== Etoposide-induced changes in proteins co-purifying with FLAG-tagged MUS81 from human MDA-MB-231 breast cancer cells ==

FLAG-tagged MUS81 was expressed in the triple-negative breast cancer line MDA-MB-231 and purified with anti-FLAG beads from cells treated with etoposide or left untreated. Lysates were digested with a nuclease before purification. MUS81 is a structure-specific endonuclease that cleaves branched DNA intermediates arising at stalled replication forks and during recombination. Etoposide poisons topoisomerase II by trapping it in covalent cleavage complexes on DNA, which generates double-strand breaks.

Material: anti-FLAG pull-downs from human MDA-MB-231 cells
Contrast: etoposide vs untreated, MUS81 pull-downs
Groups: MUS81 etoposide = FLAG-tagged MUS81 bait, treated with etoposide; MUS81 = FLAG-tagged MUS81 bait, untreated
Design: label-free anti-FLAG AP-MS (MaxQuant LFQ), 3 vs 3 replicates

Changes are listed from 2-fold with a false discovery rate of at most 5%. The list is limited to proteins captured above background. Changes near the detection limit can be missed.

Of 503 proteins tested, 1 was higher and none lower in “MUS81 etoposide” than in “MUS81”.

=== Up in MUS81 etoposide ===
TOP2A [P11388] — 2.5x

The protein that rises, TOP2A, is the direct target of etoposide, and trapped topoisomerase II–DNA complexes are among the lesions that structure-specific nucleases help process. Higher TOP2A recovery after etoposide may partly reflect a general change in how TOP2A behaves in treated cells rather than a contact specific to MUS81.